# Vacuolar protein sorting-associated protein 35C (VPS35C) in Arabidopsis thaliana

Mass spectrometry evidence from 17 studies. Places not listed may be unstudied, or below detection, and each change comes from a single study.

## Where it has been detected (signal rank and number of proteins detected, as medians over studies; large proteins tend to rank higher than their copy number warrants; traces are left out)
  seed  no. 1600 of 7800 (1 study)
  leaf epidermis (Arabidopsis thaliana with Fusarium graminearum)  no. 1200 of 3600 (1 study)
  leaf epidermis  no. 1600 of 3700 (1 study)
  dry seed  no. 1800 of 2800 (1 study)
  cell suspension culture  no. 3000 of 4800 (1 study)
  whole plant  no. 3000 of 4900 (3 studies, 3000 to 3200)
  root  no. 3400 of 5700 (4 studies, 800 to 4100)
  seedling  no. 3400 of 5700 (4 studies, 2600 to 3900)
  shoot  no. 3900 of 6000 (3 studies, 1200 to 4200)

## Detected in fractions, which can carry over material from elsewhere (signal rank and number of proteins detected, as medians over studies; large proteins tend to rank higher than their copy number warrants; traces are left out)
  seed, polysomes  no. 650 of 6400 (1 study)
  seed, monosomes  no. 910 of 5900 (1 study)
  cultured cells, clathrin-coated vesicles  no. 810 of 3400 (1 study)

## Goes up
  leaves of 28-day-old Arabidopsis thaliana plants; pNHP1 line vs wild type: 2x (n=3)